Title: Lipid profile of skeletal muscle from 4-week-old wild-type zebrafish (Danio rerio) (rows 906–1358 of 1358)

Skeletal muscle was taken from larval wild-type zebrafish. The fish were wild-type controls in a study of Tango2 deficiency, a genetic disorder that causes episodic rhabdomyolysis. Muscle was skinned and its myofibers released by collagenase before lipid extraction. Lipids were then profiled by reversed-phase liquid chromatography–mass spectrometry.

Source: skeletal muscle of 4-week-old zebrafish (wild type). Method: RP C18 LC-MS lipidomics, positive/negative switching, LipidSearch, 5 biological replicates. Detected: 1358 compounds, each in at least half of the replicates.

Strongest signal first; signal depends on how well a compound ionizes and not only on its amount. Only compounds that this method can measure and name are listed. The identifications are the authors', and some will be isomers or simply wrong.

906. LPC O-18:0
907. PE 38:6
908. PI 18:2_18:2
909. SM 36:3;O2
910. PC 22:5_18:2
911. PE O-35:2
912. PC O-32:3
913. PE 17:0_18:3
914. PC 48:5
915. PC 22:5_22:6
916. Cer 44:1;O2
917. LPE 20:4
918. TG 18:0_18:1_22:5
919. LPC 13:0
920. Cer 16:1;O2/25:0
921. TG 30:1_18:1_18:3
922. HexCer 44:1;O2
923. TG 24:0_18:3_20:4
924. PC 14:0_22:6
925. TG 20:1_22:6_23:0
926. PS 39:5
927. PC O-18:2_18:0
928. PC 17:0_20:4
929. TG O-12:0_6:0_22:4
930. PE O-18:1_18:2
931. HexCer 18:1;O2/24:1
932. PE O-18:1_17:1
933. PE O-18:3_22:6
934. DG 37:4
935. PC 28:1_16:0
936. TG O-18:3_18:3_18:4
937. SM 18:1;O2/22:3
938. PC O-39:4
939. TG 22:0_22:1_22:6
940. PC 16:1_18:0
941. Cer 16:0;O2/22:0
942. PC 18:1_24:2
943. PC 26:1_9:0
944. PC 19:2
945. TG 16:0_21:0_22:5
946. PI 18:0_20:3
947. PE 19:0_18:2
948. PC 41:4
949. TG 18:4_14:0_18:3
950. TG 16:0_18:3_24:0
951. HexCer 18:0;O3/22:6
952. PC 14:0_18:3
953. LPE O-20:5
954. PC O-16:0_16:0
955. LPC 19:0
956. PC 24:0_18:2
957. HexCer 15:0;O2/20:4
958. TG 27:1_18:1_18:1
959. Cer 18:0;O3/21:0
960. TG 14:3_17:1_18:2
961. Cer 37:1;O2
962. PC 17:0_20:2
963. PC 26:1_18:1
964. PS 43:1
965. PE 20:0_22:6
966. LPC O-18:1
967. Cer 18:0;O2/24:0
968. TG 28:1_16:0_18:1
969. TG 18:3_18:2_22:5
970. PI 18:0_22:5
971. PS 43:5
972. PG 30:0_18:2
973. PC 20:0_22:6
974. PC O-16:0_20:4
975. CL 18:3_18:1_18:2_18:1
976. PE O-18:2_18:1
977. PC 18:3_22:5
978. LPE O-18:1
979. Cer 19:1;O2/24:0
980. Hex2Cer 19:2;O2/20:5
981. SM 17:1;O2/24:3
982. PC O-19:3
983. PE O-16:0_22:5
984. PC 15:0_18:1
985. TG 26:1_18:3_24:2
986. TG 25:0_16:0_16:0
987. PE 19:0_22:6
988. PI 18:1_18:2
989. CAR 17:0
990. PE O-16:1_22:4
991. TG 14:0_14:1_16:1
992. PI 16:0_18:1
993. PI 16:0_20:5
994. PE 16:1_18:3
995. PC 18:0_20:2
996. PC 47:6
997. Cer 18:1;O/22:0
998. Cer 16:2;O2/21:1
999. HexCer 16:0;O3/23:1
1000. PE 42:11
1001. PI 16:1_18:1
1002. PE O-18:1_16:0
1003. TG 18:0_22:5_22:6
1004. LPE O-16:0
1005. PE 18:4_18:3
1006. PE 19:0_20:4
1007. PC 21:3
1008. PS 17:0_22:6
1009. CAR 20:4
1010. LPC 22:1
1011. Cer 18:0;O3/16:0
1012. CAR 16:1
1013. SM 16:1;O2/23:0
1014. SM 36:4;O2
1015. PE O-18:0_20:4
1016. TG 16:0_16:1_18:0
1017. LPC O-18:2
1018. PS 44:12
1019. PC 14:0_20:5
1020. PS 47:1
1021. TG 18:0_20:4_22:6
1022. LPE 18:4
1023. HexCer 19:1;O2/24:1
1024. CL 18:2_18:1_18:2_18:2
1025. Cer 18:1;O2/24:2
1026. MG 22:5
1027. MG 20:4
1028. LPE 20:5
1029. Cer 38:1;O2
1030. PE 16:0_17:1
1031. PI 18:1_20:3
1032. Cer 17:0;O2/22:0
1033. PC 22:0_18:2
1034. LPC 24:1
1035. PE 18:0_22:4
1036. MG 20:5
1037. TG 10:0_12:0_14:0
1038. PE 19:0_18:1
1039. PC 16:0_21:0
1040. PE 17:1_22:6
1041. PC 20:3_22:6
1042. PG 18:1_20:3
1043. PC O-40:4
1044. PA 22:6_22:6
1045. PE 16:0_18:0
1046. CAR 20:5
1047. TG 26:1_16:0_20:4
1048. PC O-32:6
1049. PC O-16:0_22:5
1050. Cer 18:0;O3/26:0
1051. TG 18:1_22:0_22:5
1052. PG 18:1_18:2
1053. PG 18:1_18:3
1054. TG 30:0_18:3_18:3
1055. TG 11:1_18:1_18:3
1056. CL 18:3_22:6_18:2_18:2
1057. PC O-16:1_20:5
1058. PC 20:5_22:5
1059. PC 17:1_22:6
1060. TG 28:1_18:1_18:2
1061. PI 17:0_22:6
1062. SM 32:1;O2
1063. Cer 18:0;O2/21:0
1064. PE O-18:1_20:3
1065. Cer 18:1;O2/23:0
1066. PG 22:5_22:6
1067. TG 24:1_22:1_22:6
1068. PE O-18:1_18:3
1069. PG 15:0_18:1
1070. PE O-20:1_22:6
1071. PC 15:0_22:5
1072. TG 8:0_12:0_14:0
1073. Cer 18:2;O2/26:0
1074. CL 18:3_18:1_18:2_20:3
1075. PI 17:0_20:5
1076. TG 14:1_15:0_16:1
1077. CAR 15:0
1078. PE 18:4_17:0
1079. Hex2Cer 18:2;O2/22:6
1080. PE O-18:1_20:1
1081. PE 15:0_22:6
1082. PC 28:1_18:1
1083. CL 18:3_18:1_18:2_22:6
1084. PE O-20:2_18:1
1085. TG 30:1_17:0_18:3
1086. TG 22:0_21:0_22:6
1087. Cer 18:0;O3/24:1
1088. MG 18:3
1089. PC 25:0_18:1
1090. LPC 22:0
1091. TG 28:1_18:1_18:1
1092. PE O-18:0_16:0
1093. PI 18:1_18:1
1094. PC 16:0_24:0
1095. CAR 18:4
1096. HexCer 16:0;O3/20:4
1097. PG 18:3_18:3
1098. PE O-18:0_22:4
1099. CAR 22:6
1100. PE O-18:1_17:0
1101. CAR 20:1
1102. PC 18:1_23:0
1103. PC 18:4_20:5
1104. ZyE 32:0  detected in 4 of 5
1105. SM 41:2;O2
1106. Cer 18:0;O3/25:0
1107. PE O-16:1_17:1
1108. PE 18:1_24:1
1109. PC O-16:0_18:3
1110. Hex2Cer 17:0;O/22:5
1111. PC O-19:5
1112. TG 26:0_16:0_16:0
1113. PC 24:0_18:3
1114. PS 47:2
1115. PC 20:1_22:5
1116. TG 12:0_14:0_16:0
1117. DG 32:4
1118. Cer 18:0;O3/25:1
1119. Hex2Cer 19:2;O2/20:4
1120. PC 17:0_20:1
1121. PE O-18:1_16:1
1122. PG 16:0_18:2
1123. TG O-12:1_8:0_18:0
1124. PG 18:0_20:5
1125. CL 18:3_18:2_14:0_22:6
1126. PG 16:0_18:3
1127. TG 48:1
1128. CAR 20:0
1129. Cer 40:2;O2
1130. PE O-16:1_18:2
1131. LPE O-18:4
1132. LPE 22:5
1133. Cer 34:0;O2
1134. PI 16:0_18:3
1135. PS 49:1
1136. PE O-18:0_18:2
1137. Cer 18:0;O3/17:0
1138. PS 47:6
1139. TG 4:0_16:0_16:0
1140. PS O-42:9
1141. PC O-24:5
1142. PC O-18:0_20:4
1143. PC 22:3
1144. PC 16:0_23:0
1145. Cer 19:1;O2/16:0
1146. Cer 44:2;O2
1147. LPS 22:6
1148. TG 22:0_22:6_24:1
1149. PE O-20:2_22:6
1150. PG 16:0_22:6
1151. PC O-18:1_18:1
1152. PI 18:2_22:6
1153. Cer 17:0;O/22:0 or Cer 18:0;O/22:0
1154. TG 22:0_22:0_22:6
1155. PC 15:0_16:1
1156. PE O-18:1_22:3
1157. Cer 18:0;O2/16:0
1158. Cer 18:2;O3/26:0
1159. Hex2Cer 19:0;O/22:6
1160. CAR 20:3
1161. PS 42:7
1162. PC 30:1_16:0
1163. PC O-18:1_20:5
1164. Cer 17:0;O/24:0
1165. PC 16:0_22:0
1166. Cer 18:1;O3/16:0
1167. PC 26:0_18:2
1168. PC 22:0_18:3
1169. PI 17:1_18:1
1170. Cer 17:0;O/24:1
1171. LPE O-16:1
1172. TG 13:0_14:0_16:1
1173. PI 18:4_18:1
1174. Hex2Cer 18:2;O2/20:5
1175. CAR 22:0
1176. PE O-18:3_20:5
1177. HexCer 22:1;O2/18:1
1178. PC O-21:5
1179. PI 19:1_20:4
1180. HexCer 16:0;O3/22:4
1181. PS 16:0_22:6
1182. PC O-18:0_18:2
1183. PE O-20:1_20:4
1184. PS 46:8  detected in 4 of 5
1185. Hex2Cer 19:2;O2/18:4
1186. Hex2Cer 16:2;O2/22:6
1187. PE O-18:1_22:2
1188. PE 22:5_22:5
1189. PI 19:0_20:4
1190. Hex2Cer 21:0;O/22:6
1191. PS 42:10
1192. Cer 41:0;O4
1193. HexCer 17:0;O2/20:4
1194. PC 34:8
1195. PE 18:3_21:0
1196. Hex2Cer 19:2;O2/22:5
1197. Cer 40:0;O4
1198. Cer 22:0;O2/16:0
1199. PE O-16:2_22:6
1200. PC 22:1_18:2
1201. PC 21:2
1202. PC 16:1_14:0
1203. PS 18:0_18:2
1204. PC 18:4_18:4
1205. PE 14:0_22:6
1206. CL 19:0_22:6_16:1_18:1
1207. PI 20:3_20:4
1208. PC 17:1_24:1
1209. Cer 18:1;O2/21:0
1210. Cer 17:0;O/20:0
1211. PE 18:3_20:4
1212. PC 25:1_18:1
1213. PC 26:1_18:3
1214. PE 35:4
1215. PS 22:5_22:6
1216. PE 22:1_22:6
1217. CAR 14:1
1218. PS 49:2
1219. PC 20:2
1220. PE 18:1_24:0
1221. LPG 18:1
1222. PG 16:1_18:1
1223. PC 18:2_21:0
1224. PI 18:3_18:2
1225. PI O-18:1_20:4
1226. PE 16:1_20:5
1227. Cer 17:0;O/23:0
1228. PC O-18:0_22:5
1229. LPE O-18:2
1230. PE O-18:2_18:3
1231. PE 16:0_17:0
1232. PE O-18:0_22:5
1233. PE 18:1_24:2
1234. SM 30:1;O2
1235. PC 33:6
1236. PI 17:0_18:3
1237. PE O-16:1_16:0
1238. PE 17:0_18:0
1239. Cer 16:1;O3/22:0
1240. Cer 17:0;O/21:0
1241. PC 32:6  detected in 4 of 5
1242. PE O-16:1_17:0
1243. PG 40:6
1244. CL 18:2_18:2_16:1_18:1
1245. CAR 22:1
1246. CL 18:3_20:3_18:2_18:2
1247. PC O-19:2
1248. PE 18:1_21:0
1249. PE O-20:1_16:0
1250. TG 16:0_18:1_22:0
1251. PG 18:3_18:2
1252. PC 27:0_18:1
1253. PG 18:1_22:6
1254. PI 19:0_20:5
1255. CAR 24:1
1256. PE 18:0_21:0
1257. PI 18:3_18:3
1258. PA 18:0_22:6
1259. PC 26:0_16:0
1260. Cer 19:1;O2/24:1
1261. Cer 40:0;O3
1262. PE 20:0_22:5
1263. Cer 18:1;O2/24:3
1264. LPG 18:3  detected in 4 of 5
1265. PE O-14:1_22:6
1266. LPI 20:4
1267. Cer 17:1;O2/26:0
1268. TG 52:1
1269. CL 18:3_20:3_18:2_18:1
1270. PC 24:0_20:5
1271. TG 12:0_14:0_14:0
1272. Cer 18:1;O2/26:0
1273. PI 20:4_20:4
1274. Cer 18:0;O3/26:1
1275. LPG 22:6
1276. CAR 23:0
1277. PS 18:0_18:1
1278. PI 17:0_18:2
1279. Cer 38:0;O2
1280. PG 18:2_22:6
1281. PI 17:1_20:4
1282. Cer 20:1;O3/22:0
1283. PC 54:7
1284. TG 13:0_14:0_16:0
1285. Cer 17:1;O2/24:1
1286. PI O-16:0_20:4
1287. LPE 16:1
1288. PC 50:2
1289. PE 18:4_20:5
1290. PC O-18:0_16:0
1291. PI 20:4_22:6
1292. Cer 17:0;O2/20:0
1293. Cer 16:0;O3/24:1
1294. PG 18:3_22:6
1295. PS 18:0_20:5
1296. PE 26:0_18:1
1297. PG 16:0_20:5
1298. PS 16:0_18:1
1299. PI 17:0_20:3
1300. PC 24:1_22:6
1301. LPE O-18:0
1302. PC 25:0_18:2
1303. PE 22:0_22:6
1304. PI 18:3_20:5
1305. Cer 18:0;O2/23:1
1306. PI 20:1_22:6
1307. PE 24:1_22:6
1308. PI 18:3_22:6
1309. PI 20:3_22:6
1310. LPE 20:3
1311. LPE 20:1
1312. PG 20:4_22:6
1313. PS 18:0_20:4
1314. Cer 15:1;O2/24:1  detected in 4 of 5
1315. PI 18:0_20:2
1316. PS 51:1
1317. PS 19:0_22:6
1318. PC 18:4_15:0
1319. PI 20:0_20:4
1320. PS 18:1_22:6
1321. CL 18:2_18:2_22:6_18:2
1322. Cer 39:1;O3
1323. LPG 16:0
1324. PC O-16:2_22:6
1325. Cer 18:1;O2/26:2
1326. LPI 18:3  detected in 4 of 5
1327. PG 18:1_20:5  detected in 4 of 5
1328. PE 28:1_18:1
1329. LPI 18:0
1330. PI 20:2_22:6  detected in 3 of 5
1331. LPI 22:6
1332. LPE 19:0
1333. Cer 17:1;O/24:0 or Cer 18:1;O3/24:0
1334. LPE 20:0
1335. PI 20:5_20:4
1336. CL 18:3_18:1_16:1_18:2  detected in 4 of 5
1337. LPI 20:5  detected in 4 of 5
1338. PC 18:4_14:0
1339. PI 16:1_18:2
1340. CL 18:3_22:6_20:3_18:2
1341. LPI 18:2  detected in 4 of 5
1342. Cer 18:0;O3/25:0;O
1343. PI 17:1_18:3  detected in 4 of 5
1344. PI 17:1_22:6
1345. PS 18:4_18:0  detected in 4 of 5
1346. PG 18:3_20:5  detected in 4 of 5
1347. CL 18:2_22:6_18:2_18:1
1348. CL 18:3_18:2_16:1_18:2  detected in 4 of 5
1349. PI 22:6_22:6
1350. PI 42:11  detected in 3 of 5
1351. CL 18:3_18:2_16:1_22:6
1352. CL 18:3_18:2_14:1_22:6  detected in 4 of 5
1353. LPI 18:1
1354. PS 18:0_18:3
1355. CL 18:3_20:4_18:1_18:2
1356. CL 18:3_22:6_16:1_20:4  detected in 4 of 5
1357. PI 18:4_18:3  detected in 4 of 5
1358. CL 17:1_18:1_18:2_18:2